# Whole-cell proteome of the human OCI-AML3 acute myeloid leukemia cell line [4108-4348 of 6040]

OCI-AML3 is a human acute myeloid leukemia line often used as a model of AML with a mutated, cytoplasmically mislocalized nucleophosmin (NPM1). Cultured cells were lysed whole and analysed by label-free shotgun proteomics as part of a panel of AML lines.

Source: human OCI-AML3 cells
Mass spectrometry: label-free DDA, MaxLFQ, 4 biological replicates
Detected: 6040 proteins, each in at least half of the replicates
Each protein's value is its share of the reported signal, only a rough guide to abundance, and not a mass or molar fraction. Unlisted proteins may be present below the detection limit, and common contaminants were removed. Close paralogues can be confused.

ECD — 16 ppm
MED27 — 16 ppm
TMF1 — 16 ppm
STK39 — 16 ppm
METTL16 — 16 ppm
THADA — 16 ppm
RABIF — 15 ppm
GMFB — 15 ppm
MARS2 — 15 ppm
MAN2A1 — 15 ppm
NCEH1 — 15 ppm
RAB7B — 15 ppm
PDE7A — 15 ppm, detected in 2 of 4
RSBN1 — 15 ppm
SYF2 — 15 ppm
CXCR4 — 15 ppm
DDA1 — 15 ppm
TRAPPC13 — 15 ppm
AK4 — 15 ppm
SMG8 — 15 ppm
GPT2 — 15 ppm
LPCAT3 — 15 ppm
WDR48 — 15 ppm
GOSR1 — 15 ppm
STAM2 — 15 ppm
SCAMP4 — 15 ppm
ZNF629 — 15 ppm
CHMP1B — 15 ppm, detected in 3 of 4
CTSH — 15 ppm
PRKCA — 15 ppm
MRPL34 — 15 ppm, detected in 3 of 4
ISG15 — 15 ppm
CYP20A1 — 15 ppm
GNPNAT1 — 15 ppm
FOXP1 — 15 ppm
PHF14 — 15 ppm
EEF2K — 15 ppm
C5orf22 — 15 ppm
TSC2 — 15 ppm
SPECC1L — 15 ppm
MIS12 — 15 ppm
MOSPD2 — 15 ppm
DCTN6 — 15 ppm
CCPG1 — 15 ppm
TOP3A — 15 ppm
EXOC6 — 15 ppm
FHIP2A — 15 ppm
MYO1E — 15 ppm
HMGN5 — 15 ppm
L2HGDH — 15 ppm
POLB — 15 ppm
MRPS10 — 15 ppm
CCNL1 — 15 ppm
RABGAP1L — 15 ppm
TPRKB — 15 ppm
CC2D1B — 15 ppm
MRGBP — 15 ppm
RAP1A — 15 ppm
ZWILCH — 15 ppm
TIMM23/TIMM23B — 15 ppm
MIDEAS — 15 ppm
ATF2 — 15 ppm
UBL7 — 15 ppm
CDKN2C — 15 ppm
TTC39C — 15 ppm
MIOS — 15 ppm
RGS19 — 15 ppm
KYNU — 15 ppm
NRM — 15 ppm
COG4 — 15 ppm
ME1 — 15 ppm
NGLY1 — 15 ppm
STK3 — 15 ppm
PNISR — 15 ppm
PI4K2A — 15 ppm
POLR3C — 15 ppm
RBCK1 — 15 ppm
TCF3 — 15 ppm
CKAP2 — 15 ppm
NMNAT1 — 15 ppm
CEP250 — 15 ppm
LAMTOR2 — 15 ppm
ECSIT — 15 ppm
BCR — 15 ppm
NDUFAF7 — 15 ppm
HOXA13 — 15 ppm
MRPS11 — 15 ppm
MARCHF5 — 15 ppm
IMPACT — 15 ppm
USE1 — 15 ppm
ACOT11 — 15 ppm
MT-ND4 — 15 ppm
FYB1 — 15 ppm
DGCR8 — 14 ppm
OXSM — 14 ppm
TRIM26 — 14 ppm
RXRA — 14 ppm
HSPA13 — 14 ppm
POLR3B — 14 ppm
MMTAG2 — 14 ppm
TOR3A — 14 ppm
POLR2L — 14 ppm
CHD7 — 14 ppm
MED8 — 14 ppm
POGK — 14 ppm
HMG20B — 14 ppm
MRPS24 — 14 ppm
TXNL4A — 14 ppm
MECP2 — 14 ppm
MRM3 — 14 ppm
ITPR2 — 14 ppm
H1-0 — 14 ppm
TRMT61B — 14 ppm, detected in 3 of 4
INTS11 — 14 ppm
ATE1 — 14 ppm
RABGEF1 — 14 ppm
NT5DC2 — 14 ppm
RMND5A — 14 ppm
STRIP1 — 14 ppm
TMBIM6 — 14 ppm
TRMT13 — 14 ppm
ZNHIT6 — 14 ppm
ORC5 — 14 ppm
TCF20 — 14 ppm
MBD4 — 14 ppm
EHHADH — 14 ppm
GNG2 — 14 ppm
RFX1 — 14 ppm
JAGN1 — 14 ppm
RRAGA/RRAGB — 14 ppm
THG1L — 14 ppm
ATP6AP1 — 14 ppm
TBC1D24 — 14 ppm
LDB1 — 14 ppm, detected in 3 of 4
FAM76B — 14 ppm
CTBS — 14 ppm
ASF1A — 14 ppm, detected in 3 of 4
NHSL2 — 14 ppm
ENAH — 14 ppm
KDM5B — 14 ppm
MGAT1 — 14 ppm
ELP4 — 14 ppm
ZNF22 — 14 ppm
ERGIC1 — 14 ppm
UNG — 14 ppm
INIP — 14 ppm
TLE4 — 14 ppm
BPHL — 14 ppm
TMEM38B — 14 ppm
ZNF384 — 14 ppm
ATXN3 — 14 ppm
PRR11 — 14 ppm
SPIN1 — 14 ppm
STK38L — 14 ppm
HOXA10 — 14 ppm
CRK — 14 ppm
ZHX1 — 14 ppm
DGAT1 — 14 ppm
GLE1 — 14 ppm
RPS6KA5 — 14 ppm
RINT1 — 14 ppm
SLC2A5 — 14 ppm
YES1 — 14 ppm
ENO2 — 14 ppm
ELP5 — 14 ppm
ERCC3 — 14 ppm
TAF5 — 14 ppm
AGPAT3 — 14 ppm
TFAP4 — 14 ppm
PLD1 — 14 ppm
CHPF2 — 14 ppm
FAM32A — 14 ppm
SCML2 — 14 ppm
RBM15B — 14 ppm
DNAAF10 — 14 ppm
BAIAP2 — 14 ppm
WARS2 — 14 ppm
BORCS6 — 14 ppm
MTF2 — 14 ppm
APTX — 14 ppm
GSTM2 — 14 ppm
CD74 — 14 ppm
SASS6 — 14 ppm
TMEM209 — 14 ppm
SLC35B2 — 14 ppm
ZNF428 — 14 ppm
RTN1 — 14 ppm
SEPTIN5 — 14 ppm
PDCD2L — 14 ppm
GOLGA4 — 14 ppm, detected in 3 of 4
RABGGTB — 14 ppm
TRAM1 — 14 ppm
LENG9 — 14 ppm
NPC1 — 14 ppm
ATAD2B — 14 ppm
MED17 — 14 ppm
SMARCAL1 — 14 ppm
ENG — 14 ppm
PARP10 — 14 ppm
NFKBIB — 14 ppm
NKTR — 14 ppm
EI24 — 14 ppm
PTGS1 — 14 ppm
EMC3 — 14 ppm
TSEN2 — 14 ppm
ALDH3B1 — 14 ppm
RPP38 — 14 ppm
LYSMD2 — 14 ppm
CTPS2 — 14 ppm
STX3 — 14 ppm
PDK1 — 14 ppm
FOSL2 — 13 ppm
USP32 — 13 ppm
ANAPC4 — 13 ppm
AKT2 — 13 ppm
CDK8 — 13 ppm
GALT — 13 ppm
POLG — 13 ppm
JUND — 13 ppm
SMG9 — 13 ppm
ZBTB11 — 13 ppm
GINS2 — 13 ppm, detected in 3 of 4
TLE5 — 13 ppm
PRORP — 13 ppm
TUBGCP4 — 13 ppm
STX16 — 13 ppm
CYB5R4 — 13 ppm
DENND4B — 13 ppm
RFX5 — 13 ppm
POU2F1 — 13 ppm
PLA2G15 — 13 ppm
ARID4B — 13 ppm
KATNB1 — 13 ppm, detected in 3 of 4
SLC2A3/SLC2A14 — 13 ppm
BNIP2 — 13 ppm
MFF — 13 ppm
MYB — 13 ppm, detected in 3 of 4
RPL26L1 — 13 ppm
NFYC — 13 ppm
DOCK6 — 13 ppm
RHOF — 13 ppm